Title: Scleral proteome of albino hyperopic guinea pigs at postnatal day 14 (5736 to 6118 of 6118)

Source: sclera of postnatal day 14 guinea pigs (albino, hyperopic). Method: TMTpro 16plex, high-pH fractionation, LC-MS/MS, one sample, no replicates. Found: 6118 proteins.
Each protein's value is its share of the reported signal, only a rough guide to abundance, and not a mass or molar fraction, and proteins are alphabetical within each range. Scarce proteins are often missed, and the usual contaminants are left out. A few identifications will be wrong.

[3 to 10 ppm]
gene_name,protein_id,protein
ABCA4,H0VTF1,Uncharacterized protein
AP4E1,H0V753,AP-4 complex subunit epsilon
APBA1,A0A286XHZ6,Uncharacterized protein
ARHGAP26,H0VBW7,Uncharacterized protein
ATP11B,A0A286XHE8,Phospholipid-transporting ATPase
ATP9B,A0A286XN32,Phospholipid-transporting ATPase
AVL9,H0UX09,UDENN domain-containing protein
BIRC2,H0VGP6,Uncharacterized protein
BRD8,A0A286XR09,Bromodomain containing 8
BRD9,H0V2C1,Bromodomain containing 9
C5orf22,A0A286X8U7,Uncharacterized protein
CALCOCO1,H0WBF6,Uncharacterized protein
CCSER2,A0A286XRP1,Uncharacterized protein
CD68,H0V483,Uncharacterized protein
CEP76,H0V918,CEP76-C2 domain-containing protein
CHD1L,H0VDM2,Uncharacterized protein
CIB1,A0A286XH54,Uncharacterized protein
CLSTN2,H0UZV6,Calsyntenin 2
CLUAP1,A0A286XPK0,Uncharacterized protein
Crygn,A9LS47,GammaN-crystallin
CYHR1,A0A286XMV1,TRAF-type domain-containing protein
CYP2U1,H0VJW8,Uncharacterized protein
DBH,H0W4C7,DOMON domain-containing protein
DCLK2,A0A286XMW2,Doublecortin like kinase 2
DENND4A,H0VP41,Uncharacterized protein
DFFB,H0UTL9,DNA fragmentation factor subunit beta
DIRAS2,A0A286XUM9,Uncharacterized protein
DLG3,A0A286Y5W1,Uncharacterized protein
DOLPP1,A0A286Y3E6,acidPPc domain-containing protein
DPH2,H0VA92,2-(3-amino-3-carboxypropyl)histidine synthase subunit 2
DPP8,H0VQB0,Uncharacterized protein
ELF2,A0A286Y539,ETS domain-containing protein
ELP4,H0V9M2,Uncharacterized protein
FADS2,H0WDK2,FA_desaturase domain-containing protein
FAM122A,H0WCN3,PP2A Aalpha (PPP2R1A) and B55A (PPP2R2A) interacting phosphatase regulator 1
FAM20C,H0VMC1,Fam20C domain-containing protein
FAM3A,A0A286Y2L5,ILEI domain-containing protein
FGD5,H0VN35,Uncharacterized protein
FGFR1OP,A0A286Y1Y5,LisH domain-containing protein
FKBP1B,A0A286XPM7,Peptidylprolyl isomerase
FRMD6,A0A286XI34,FERM domain-containing protein
FUT10,H0V4B1,"Alpha-(1,3)-fucosyltransferase"
GATB,H0V4H7,"Glutamyl-tRNA(Gln) amidotransferase subunit B, mitochondrial"
GATM,H0VB49,Uncharacterized protein
GJC1,A0A286XUH1,Gap junction protein
H0VQ71,H0VQ71,ZFAND1-like ubiquitin-like domain-containing protein
HARS2,H0VE36,AA_TRNA_LIGASE_II domain-containing protein
HGH1,A0A286XAB3,Uncharacterized protein
HLCS,H0VB91,BPL/LPL catalytic domain-containing protein
ID1,A0A286XQ75,BHLH domain-containing protein
IGHMBP2,H0V991,Uncharacterized protein
IPO8,A0A286XDC9,Importin N-terminal domain-containing protein
IREB2,H0VPU0,Iron responsive element binding protein 2
KAT8,A0A286XKL7,Histone acetyltransferase
Kcnj13,H0VQB1,Uncharacterized protein
KCNMA1,A0A286XI08,Potassium calcium-activated channel subfamily M alpha 1
KCTD3,H0VAU9,Potassium channel tetramerization domain containing 3
KDM5A,H0VPG6,Lysine demethylase 5A
KIDINS220,H0W3H2,ANK_REP_REGION domain-containing protein
KNOP1,A0A286XU81,SMAP domain-containing protein
LMBRD2,A0A286Y2J7,Uncharacterized protein
LRCH4,H0V711,Calponin-homology (CH) domain-containing protein
LRIG1,A0A286XG89,Uncharacterized protein
LRRC17,H0UW29,Uncharacterized protein
LYSMD1,A0A286Y214,LysM domain-containing protein
MARK3,A0A286Y1H0,Non-specific serine/threonine protein kinase
MCM3AP,H0UYH7,PCI domain-containing protein
MED15,H0V5R1,Mediator of RNA polymerase II transcription subunit 15
MIB1,H0V591,Uncharacterized protein
MIPEP,H0V3B2,Peptidase_M3 domain-containing protein
MLF2,A0A286XD91,Uncharacterized protein
MORC2,H0V7T1,CW-type domain-containing protein
MOSPD3,H0V720,MSP domain-containing protein
MPDZ,H0VDJ5,Uncharacterized protein
MPP5,H0V0J4,Protein PALS1
MROH1,H0WA26,Uncharacterized protein
MRPS34,H0V5B4,Uncharacterized protein
MRPS35,H0VHI1,MRP-S28 domain-containing protein
MTA3,H0V595,Uncharacterized protein
MTIF2,H0V6D5,Tr-type G domain-containing protein
MYO1G,H0WDW4,Uncharacterized protein
MYO9A,H0V4R2,Uncharacterized protein
NDEL1,H0VMG3,NUDE_C domain-containing protein
NECAB1,H0UU27,Uncharacterized protein
NOP14,H0VMF4,Uncharacterized protein
Nos3,H0V302,Nitric oxide synthase
NPRL2,H0UZB8,Uncharacterized protein
NUDT7,A0A286XBH3,Nudix hydrolase domain-containing protein
OAF,A0A286XPB6,Uncharacterized protein
P4HTM,H0VC54,Fe2OG dioxygenase domain-containing protein
PDF,H0V1L1,Peptide deformylase
PFKFB2,A0A286XII3,6PF2K domain-containing protein
PGPEP1,A0A286XD03,Uncharacterized protein
PIK3AP1,H0VMH2,DBB domain-containing protein
Pla2g7,A0A2C9F1F4,Platelet-activating factor acetylhydrolase
PLD1,H0VUA8,Phospholipase
PNPLA8,A0A286XCN3,PNPLA domain-containing protein
POLR3D,H0V1F6,Uncharacterized protein
PPP6R2,H0VPG8,Uncharacterized protein
RAB3IL1,H0VLV1,Sec2p domain-containing protein
RABEPK,H0VY93,Uncharacterized protein
Ramp2,A0A286XXE8,Uncharacterized protein
RARS2,H0W382,DALR_1 domain-containing protein
RASSF8,A0A286XWP1,Ras-associating domain-containing protein
RCL1,H0VT59,Uncharacterized protein
RHOD,H0VWH3,Ras homolog family member D
RIT1,H0V449,Uncharacterized protein
RNF14,H0UZ75,RBR-type E3 ubiquitin transferase
RXYLT1,H0W105,Ribitol xylosyltransferase 1
SAC3D1,H0W8R9,PCI domain-containing protein
SCUBE1,A0A286XDP4,Uncharacterized protein
SEC14L1,H0UXK0,Uncharacterized protein
SH3BGRL2,A0A286XW58,SH3 domain-binding glutamic acid-rich-like protein
SH3D19,H0VDC9,Uncharacterized protein
SMYD3,H0UZ20,Histone-lysine N-methyltransferase
SNED1,H0V7E2,Uncharacterized protein
SNUPN,A0A286XZ28,Snurportin-1
SSH1,A0A286XS21,Uncharacterized protein
STRA6,H0VUR2,Uncharacterized protein
STRADA,H0V5W2,Protein kinase domain-containing protein
SUZ12,H0VYW6,VEFS-Box domain-containing protein
TATDN3,A0A286XLQ1,Uncharacterized protein
TEX10,H0VCJ3,Ipi1_N domain-containing protein
TGFBRAP1,H0UWL0,CNH domain-containing protein
TMEM199,H0V5M1,Transmembrane protein 199
TMEM204,A0A286X8E5,Uncharacterized protein
TMUB2,H0VAV2,Ubiquitin-like domain-containing protein
TNIK,H0VKL2,Uncharacterized protein
TNRC6C,H0UU05,UBA domain-containing protein
TRRAP,H0V9S2,Uncharacterized protein
TSC1,H0V342,Uncharacterized protein
TUBGCP4,H0UX15,Gamma-tubulin complex component
UTP18,H0UWA6,Uncharacterized protein
UTP20,H0V054,DRIM domain-containing protein
WBP4,H0VPQ3,Uncharacterized protein
WDFY3,A0A286XLZ8,Uncharacterized protein
WDR46,A0A286XYA8,WD_REPEATS_REGION domain-containing protein
WDTC1,H0VL84,Uncharacterized protein
YTHDC2,H0UTJ8,Uncharacterized protein
ZFAND2B,H0V3G9,Uncharacterized protein
ZFYVE9,A0A286Y0S9,Zinc finger FYVE domain-containing protein
ZNF24,H0VRS7,Uncharacterized protein
ZNF768,H0VRB5,Uncharacterized protein

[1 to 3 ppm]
gene,accession,protein_name
A0A286XWR7,A0A286XWR7,TATA-box binding protein associated factor 15
ACAP3,H0VVH0,Uncharacterized protein
Adipor1,H0UU16,Uncharacterized protein
AFG1L,H0VIX6,Uncharacterized protein
AHDC1,H0W041,DUF4683 domain-containing protein
Alg1,A0A286XR45,Uncharacterized protein
ALS2,H0VQM1,Uncharacterized protein
ANAPC16,A0A286XSZ5,Uncharacterized protein
ANKRD50,H0VMD2,ANK_REP_REGION domain-containing protein
ANKS1A,H0VTC5,Ankyrin repeat and sterile alpha motif domain containing 1A
ANO1,A0A286XR74,Anoctamin
ARHGAP10,A0A286XWQ1,Uncharacterized protein
ARHGAP24,H0VM91,Uncharacterized protein
ARMCX2,H0VKL7,Arm_2 domain-containing protein
ASCC1,H0UWR1,KH domain-containing protein
ATG13,H0VMU4,Autophagy-related protein 13
ATP8A1,H0VQS3,Phospholipid-transporting ATPase
B4GALT1,A0A286XCL5,"Beta-1,4-galactosyltransferase 1"
BICD1,H0UWG9,Uncharacterized protein
BUD13,H0VR13,Uncharacterized protein
CALCOCO2,H0W4H4,SKICH domain-containing protein
CASKIN1,H0VK50,Uncharacterized protein
Castor2,A0A286XT23,Uncharacterized protein
CBX6,A0A286XW82,Chromo domain-containing protein
CCNH,A0A286XD36,CYCLIN domain-containing protein
Cdr2,A0A286XLQ3,Uncharacterized protein
CEMIP2,H0VQ59,G8 domain-containing protein
CHGA,H0VR23,Chromogranin A
CHODL,H0V5F4,C-type lectin domain-containing protein
CHRDL1,H0V8E9,Uncharacterized protein
CIZ1,H0V8S2,C2H2-type domain-containing protein
Clcn5,H0W8W5,Chloride channel protein
CLIC5,A0A286XSY8,Chloride intracellular channel protein
CLOCK,H0VK15,Uncharacterized protein
CNGA1,H0W1J8,Cyclic nucleotide-binding domain-containing protein
COQ6,A0A286XR28,"Ubiquinone biosynthesis monooxygenase COQ6, mitochondrial"
D2HGDH,H0USZ1,Uncharacterized protein
DAB1,A0A286XDP3,PID domain-containing protein
DAGLA,H0VMH4,Lipase_3 domain-containing protein
DENND5A,H0VIH3,DENN domain containing 5A
DHODH,A0A286Y1V8,"Dihydroorotate dehydrogenase (quinone), mitochondrial"
DHX32,H0V7T0,Uncharacterized protein
DLG5,H0V574,Discs large MAGUK scaffold protein 5
DMXL2,H0VEU6,WD_REPEATS_REGION domain-containing protein
DPH6,H0VTK5,Diphthine--ammonia ligase
EDC3,H0VTQ6,Uncharacterized protein
ENOSF1,H0VTN9,MR_MLE domain-containing protein
EP400,A0A286XZR6,Uncharacterized protein
ETNK1,H0VAF2,Uncharacterized protein
EXTL3,H0VNQ6,Uncharacterized protein
FAM169A,H0W6C9,Uncharacterized protein
FAXC,H0V620,Uncharacterized protein
FBXL18,H0VDQ8,F-box domain-containing protein
FSTL5,H0VDV2,Uncharacterized protein
GALNT16,H0V2W6,Polypeptide N-acetylgalactosaminyltransferase
GALNT3,H0UT13,Polypeptide N-acetylgalactosaminyltransferase
GAN,H0VGE5,BTB domain-containing protein
GEMIN5,H0V0Y1,WD_REPEATS_REGION domain-containing protein
GIMAP4,A0A286XAI7,AIG1-type G domain-containing protein
Gk,A0A286XET4,Uncharacterized protein
GLMP,A0A286XWW7,Uncharacterized protein
GLRX2,A0A286XX18,Glutaredoxin domain-containing protein
GNPTG,H0VQ49,DMAP-interaction domain-containing protein
GPR37,H0VQE2,G_PROTEIN_RECEP_F1_2 domain-containing protein
Grifin,A9LSH6,Galectin
GSPT2,H0V9A5,Tr-type G domain-containing protein
GSTK1,H0WCS9,Glutathione S-transferase kappa
GTF2A2,A0A286XWL2,Transcription initiation factor IIA subunit 2
H0VY49,H0VY49,BAR domain-containing protein
H0VYW2,H0VYW2,OCIA domain-containing protein
H0W794,H0W794,DUF4939 domain-containing protein
HEATR1,H0VC39,BP28CT domain-containing protein
HELZ2,H0V8V8,Uncharacterized protein
Homer3,H0V3F4,WH1 domain-containing protein
HPS1,A0A286XIN4,Uncharacterized protein
HRC,H0V161,Uncharacterized protein
IBTK,H0WAX0,Uncharacterized protein
IFGGC2,J7PDM9,Interferon-gamma-inducible GTPase IFGGC2 protein
IFT57,H0VBK3,Uncharacterized protein
IPO13,H0VLG5,Importin N-terminal domain-containing protein
Itgb3,H0VIT4,Integrin beta
ITPRID2,A0A286XQG7,SSFA2_C domain-containing protein
JAK2,H0VRI8,Tyrosine-protein kinase
KATNA1,A0A286XP65,Katanin p60 ATPase-containing subunit A1
KATNAL1,H0UUS0,Multifunctional fusion protein
KIAA0408,H0VU70,DUF4482 domain-containing protein
KLHL29,A0A286XIC7,BTB domain-containing protein
Kmt2a,H0V6C8,Histone-lysine N-methyltransferase
KPTN,H0VHA5,Uncharacterized protein
LAMA1,H0VND7,Laminin subunit alpha 1
LDAH,H0VLS0,Uncharacterized protein
LENG1,H0VWJ7,Cir_N domain-containing protein
Lig1,H0V2M3,DNA ligase
LIG4,H0VQM4,DNA ligase
LIMK2,A0A286XQC6,Uncharacterized protein
LOC100718831,H0WBW0,YccV-like domain-containing protein
LOC101789248,A0A286Y364,Peptidase_M41 domain-containing protein
LPCAT2,H0UY55,Uncharacterized protein
LRMDA,A0A286Y262,Uncharacterized protein
LRSAM1,H0VPI4,Uncharacterized protein
Mak16,A0A286Y650,Protein MAK16 homolog
Maob,H0UV57,Amine oxidase
MAPK8,A0A286XG70,Mitogen-activated protein kinase
MED10,A0A286XSD5,Mediator of RNA polymerase II transcription subunit 10
MEGF10,H0V072,Uncharacterized protein
MGLL,H0UZY9,Hydrolase_4 domain-containing protein
MICAL2,A0A286XHZ5,Uncharacterized protein
MIF4GD,H0WDY9,MIF4G domain-containing protein
MRPL50,A0A286XKD9,Uncharacterized protein
MRPS14,A0A286XAT9,Uncharacterized protein
MRRF,H0V9X0,RRF domain-containing protein
MTMR14,H0VGN0,Uncharacterized protein
MYO1F,H0VAZ2,Uncharacterized protein
N4bp1,H0W3Y0,RNase_Zc3h12a domain-containing protein
NAA20,H0UWK2,N-acetyltransferase domain-containing protein
NOL10,H0VAQ3,NUC153 domain-containing protein
NOL6,H0VL29,Nucleolar protein 6
NSMCE1,H0UY72,Uncharacterized protein
NSUN5,H0W2B3,SAM_MT_RSMB_NOP domain-containing protein
NUDT19,A0A286XL48,Nudix hydrolase domain-containing protein
OGFOD1,H0V381,P4Hc domain-containing protein
PAIP2B,H0VNF5,PAM2 domain-containing protein
PIGO,H0VKI0,Uncharacterized protein
PIR,H0V289,Uncharacterized protein
PLCG2,H0UY07,"1-phosphatidylinositol 4,5-bisphosphate phosphodiesterase gamma"
PNISR,A0A286XU80,Uncharacterized protein
PODXL2,H0UW63,Uncharacterized protein
POLD1,A0A286X7W2,DNA polymerase
POLR1B,H0VU26,DNA-directed RNA polymerase subunit beta
PPM1M,A0A286XA20,PPM-type phosphatase domain-containing protein
PPP1R13L,H0VTR1,Protein phosphatase 1 regulatory subunit 13 like
PRICKLE2,H0UVX9,Uncharacterized protein
PRKCQ,H0VS11,Protein kinase C
PRKD3,H0VKX4,Serine/threonine-protein kinase
Prpf18,A0A286XLQ6,SFM domain-containing protein
PRPF40B,H0UX95,Uncharacterized protein
Pwp2,H0VXJ4,Uncharacterized protein
Q9ESL2,Q9ESL2,Acyl-CoA synthetase 5
RAB3C,H0UW38,"RAB3C, member RAS oncogene family"
RAB44,A0A286XX51,Uncharacterized protein
RANBP9,H0VJV5,Uncharacterized protein
RDH13,H0VKS4,Uncharacterized protein
RETREG3,H0UZH7,Uncharacterized protein
RGP1,H0UTV8,Uncharacterized protein
RPAP1,H0UZG3,Uncharacterized protein
RPP25L,A0A286XAZ0,Alba domain-containing protein
RPS6KC1,H0VER1,Uncharacterized protein
RPUSD2,H0VN70,PseudoU_synth_2 domain-containing protein
RSPRY1,H0VUL8,Uncharacterized protein
SAV1,A0A286XVT5,Uncharacterized protein
SEMA4C,H0VQ26,Uncharacterized protein
SETD1A,H0VU90,Histone-lysine N-methyltransferase
SH3BP1,A0A286XAW0,Uncharacterized protein
SLC22A3,H0VG70,MFS domain-containing protein
SLC25A40,A0A286X9E8,Uncharacterized protein
SLC26A2,H0UXF5,Sulfate transporter
SNAP47,H0VCJ7,t-SNARE coiled-coil homology domain-containing protein
SNX16,A0A286XC42,PX domain-containing protein
SRGAP3,H0UXI3,Uncharacterized protein
STK16,H0V3I4,Protein kinase domain-containing protein
SV2A,H0VGG4,MFS domain-containing protein
SYNC,H0VT60,IF rod domain-containing protein
TAF5,H0V546,TATA-box binding protein associated factor 5
TAF6,H0V4Q0,TAF domain-containing protein
Tbcel,H0VFQ3,Ubiquitin-like domain-containing protein
TIMM17B,A0A286XWH1,Mitochondrial import inner membrane translocase subunit TIM17
TMEM160,H0VSZ8,Uncharacterized protein
TMEM192,A0A286XDR1,Uncharacterized protein
TMPPE,H0WC12,Transmembrane protein with metallophosphoesterase domain
TRAF3,A0A286XYW6,TNF receptor-associated factor
TSC2,H0V0C6,Rap-GAP domain-containing protein
TSR1,H0VRY5,Bms1-type G domain-containing protein
TTC13,A0A286Y023,Uncharacterized protein
TTC28,A0A286XP30,TPR_REGION domain-containing protein
TTC33,A0A286XZQ6,TPR_REGION domain-containing protein
TTC39B,H0V466,Uncharacterized protein
TUT4,H0V4M5,Uncharacterized protein
TUT7,H0UYQ7,Uncharacterized protein
TXLNG,H0VR55,Uncharacterized protein
UEVLD,H0VKG6,UEV domain-containing protein
USF1,H0V229,BHLH domain-containing protein
UST,H0V2D6,Uncharacterized protein
VEZT,H0VED8,Vezatin domain-containing protein
VPS13D,A0A286Y024,Vacuolar protein sorting 13 homolog D
VPS37A,H0VJ98,VPS37 C-terminal domain-containing protein
WDR20,H0UYP2,WD_REPEATS_REGION domain-containing protein
WDR54,H0VM28,WD_REPEATS_REGION domain-containing protein
WDR6,H0W8D5,WD_REPEATS_REGION domain-containing protein
WWP2,H0VGD4,E3 ubiquitin-protein ligase
ZBTB7A,A0A286X9G7,Uncharacterized protein
ZEB2,A0A286Y5T6,Uncharacterized protein
ZMIZ1,H0UY58,SP-RING-type domain-containing protein

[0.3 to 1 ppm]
gene_name,accession,protein
ABCD4,H0V3X7,Uncharacterized protein
ACOT8,H0VMA1,Uncharacterized protein
AGAP1,A0A286XDU5,Uncharacterized protein
APC,H0UWJ7,Uncharacterized protein
ARL13B,H0UYU9,Uncharacterized protein
BCAR1,A0A286XPG0,SH3 domain-containing protein
BFSP1,B5A9S1,Fiilensin
BTAF1,H0V1W8,Uncharacterized protein
CASP8,H0VF12,Uncharacterized protein
CHD1,H0V0K7,Uncharacterized protein
DACT3,H0WCA9,Uncharacterized protein
DDX51,H0VZP1,Uncharacterized protein
Depdc5,A0A286Y2N0,DEP domain-containing protein
EIF2AK3,H0VP62,Protein kinase domain-containing protein
EIF2AK4,A0A286XMJ2,Uncharacterized protein
ELMO3,H0VHV3,ELMO domain-containing protein
EXD2,H0VFX7,3'-5' exonuclease domain-containing protein
FARS2,A0A286Y2M6,Uncharacterized protein
Fbxo27,A0A286XGF7,FBA domain-containing protein
GNL3L,H0VTS5,CP-type G domain-containing protein
GPN3,H0UTP5,GPN-loop GTPase 3
GTF2H3,H0VFY7,Uncharacterized protein
IRF9,H0VZ53,IRF tryptophan pentad repeat domain-containing protein
JMY,H0VC07,"Junction mediating and regulatory protein, p53 cofactor"
KCTD17,H0V7H2,BTB domain-containing protein
KIAA0100,H0UW73,Fmp27_GFWDK domain-containing protein
LSM14B,A0A286XMX3,Uncharacterized protein
MBLAC1,H0VZ61,Lactamase_B domain-containing protein
MLLT1,H0UVT8,"MLLT1, super elongation complex subunit"
MRPL9,H0VYH8,RIBOSOMAL_L9 domain-containing protein
MTPAP,H0V274,Uncharacterized protein
NCOR1,H0UUV6,Nuclear receptor corepressor 1
NEDD1,A0A286XA39,WD_REPEATS_REGION domain-containing protein
NFX1,H0V0Y2,Uncharacterized protein
OGFR,H0V067,OGFr_N domain-containing protein
OTULINL,H0VCN3,OTU deubiquitinase with linear linkage specificity like
PDE8A,H0VC04,Phosphodiesterase
PPP1R9A,H0VJH2,Uncharacterized protein
RBPMS,A0A286XJN5,RRM domain-containing protein
Rffl,A0A286XLM5,RING-type domain-containing protein
RYR1,H0VTW5,Uncharacterized protein
SETD2,H0VBU8,Histone-lysine N-methyltransferase
TASOR,H0VM66,Transcription activation suppressor
TMEM168,H0VJN4,Uncharacterized protein
Usp3,H0V6J6,Ubiquitin carboxyl-terminal hydrolase
ZFYVE1,H0VPS0,Uncharacterized protein
ZMYM2,H0VM64,Zinc finger MYM-type containing 2
ZNF143,H0V036,Uncharacterized protein